PP_2105 – DUF883 domain-containing protein in Pseudomonas putida [Q88L30]

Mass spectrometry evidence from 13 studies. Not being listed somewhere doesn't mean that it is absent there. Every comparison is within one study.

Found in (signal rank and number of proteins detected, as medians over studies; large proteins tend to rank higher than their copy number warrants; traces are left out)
  cultured cells — #470 of 2000 (13 studies, middle half 330 to 570)

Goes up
  engineered Pseudomonas putida KT2440 strain 2162 cells; fleQ deletion vs parent strain: 1.6x (n=4)
  Pseudomonas putida KT2440 wild-type strain cultures; acetate vs glucose as carbon source: 2.2x (n=3)
  Pseudomonas putida KT2440 engineered strain 2595; 24 h vs 8 h in deepwell plates: 1.7x (n=3)
  Pseudomonas putida KT2440 engineered strain 2595; 48 h vs 8 h in deepwell plates: 2x (n=3)
  Pseudomonas putida KT2440 engineered strain 2595; 48 h vs 8 h in tubes: 1.7x (n=3)
  Pseudomonas putida KT2440 CRISPRi strains engineered for isoprenol production; CRISPRi PP_0368+PP_0812+PP_0813+PP_0815 vs control strain: 1.5x (n=3)
  Pseudomonas putida KT2440 CRISPRi strains engineered for isoprenol production; CRISPRi PP_0813+PP_0814+PP_0815 vs control strain: 1.8x (n=3)
  Pseudomonas putida KT2440 CRISPRi strains engineered for isoprenol production; CRISPRi PP_0814+PP_0815+PP_1506 vs control strain: 1.9x (n=3)
  Pseudomonas putida KT2440 cells in early exponential growth; 0.2 mM NaF vs no NaF in crcB deletion: 1.8x (n=3)
  Pseudomonas putida KT2440 cells; 50 uM PQQ vs DMSO, start-phase culture: 1.8x (n=4)

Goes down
  genome-reduced Pseudomonas putida KT2440 SEM1.4 cells grown on acetate minimal medium; acetate-evolved clone vs parental strain, both grown in 100 mM acetate: 3.3x (n=4)
  genome-reduced Pseudomonas putida KT2440 SEM1.4 cells grown on acetate minimal medium; gacA E197K and fabB L77P double mutant vs parental strain, both grown in 100 mM acetate: 3x (n=4)